MGDG 16:0_16:1

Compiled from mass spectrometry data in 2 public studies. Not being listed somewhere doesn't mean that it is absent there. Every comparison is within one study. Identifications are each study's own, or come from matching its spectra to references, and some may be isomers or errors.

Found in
* brain (Mus musculus) [2 studies]
* feces (Mus musculus) [1 study]
* liver (Mus musculus) [1 study]